## BTB/POZ domain-containing protein KCTD6 (KCTD6) in Homo sapiens [Q8NC69]

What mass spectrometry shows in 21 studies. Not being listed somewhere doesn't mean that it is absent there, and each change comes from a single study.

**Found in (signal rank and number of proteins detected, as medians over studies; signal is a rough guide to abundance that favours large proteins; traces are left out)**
* iPSC-derived midbrain progenitor cells [#680 of 6700 (1 study)]
* T47D cells [#3700 of 5900 (1 study)]
* HEK293 Flp-In cells [#4500 of 8400 (1 study)]
* medulloblastoma [#4800 of 8200 (1 study)]
* cerebral organoids [#4100 of 6100 (1 study)]
* medulloblastoma tumor [#4800 of 8300 (1 study)]
* HEK293T cells [#5700 of 8500 (3 studies, 4900 to 6400)]

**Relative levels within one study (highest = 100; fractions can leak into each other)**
* T47D cells 100, CAL-51 cells 77, HCC1419 cells 43, MDA-MB-157 cells 36, down to MCF7 cells 20

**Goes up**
* alpha variant SARS-CoV-2 (7 days) vs not infected — human Calu-3 lung adenocarcinoma cells — 1.3x (n=3)
* day 1 vs day 0 of neuronal differentiation — H9 human embryonic stem cells differentiating into induced neurons by NGN2 induction — 2.1x (n=2)
* day 2 vs day 0 of neuronal differentiation — H9 human embryonic stem cells differentiating into induced neurons by NGN2 induction — 2.3x (n=2)
* day 4 vs day 0 of neuronal differentiation — H9 human embryonic stem cells differentiating into induced neurons by NGN2 induction — 1.6x (n=2)
* day 6 vs day 0 of neuronal differentiation — H9 human embryonic stem cells differentiating into induced neurons by NGN2 induction — 1.4x (n=2); this study has 3 more such comparisons
* day 7 of differentiation vs day 0 iPSCs — human Ff-I01 iPSCs differentiated into hepatocyte-like cells in 2D culture — 1.6x (n=3)
* day 9 of differentiation vs day 0 iPSCs — human Ff-I01 iPSCs differentiated into hepatocyte-like cells in 2D culture — 1.7x (n=3)
* day 11 of differentiation vs day 0 iPSCs — human Ff-I01 iPSCs differentiated into hepatocyte-like cells in 2D culture — 1.5x (n=3)
* day 120 vs day 40 in hSYN1::dTomato+ neurons — hSYN1::dTomato-positive cells FACS-sorted from telencephalic organoids grown from human H9 dual reporter stem cells — 1.6x (n=3)
* day 8 vs day 0 of neuronal induction, 2D culture — human ReNcell neural stem cells differentiated into neurons — 1.7x (n=2)
* day 18 vs day 0 of neuronal induction, 2D culture — human ReNcell neural stem cells differentiated into neurons — 1.5x (n=2)
* day 8 vs day 0 of neuronal induction, 3D culture — human ReNcell neural stem cells differentiated into neurons — 1.6x (n=2)

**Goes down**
* embryoid body differentiation vs undifferentiated stem cells — embryoid bodies differentiated from human HS980 embryonic stem cells vs human HS980 embryonic stem cells — 1.5x (n=3)
* ATP5PD knockout vs wild type — human HEK293T cells — 2.5x (n=3)
* replicative senescence vs proliferative, both treated with 8 uM Bortezomib for 4 h — human IMR90 lung fibroblasts — 1.8x (n=4)
* day 10 of neuronal differentiation vs undifferentiated iPSCs — human KOLF2.1J iPSCs differentiated into neurons in culture — 1.7x (n=5)
* day 14 of neuronal differentiation vs undifferentiated iPSCs — human KOLF2.1J iPSCs differentiated into neurons in culture — 1.6x (n=5)
* squamous cell carcinoma vs adenocarcinoma — early-stage non-small cell lung cancer tumours — 1.5x (n=32)
* differentiation for 10 days vs undifferentiated, wild type — human SH-SY5Y neuroblastoma cells — 1.6x (n=3)
* 2% DMSO vs N2B27 medium without DMSO — human naive pluripotent stem cells differentiated in 2D culture toward trophectoderm — 1.5x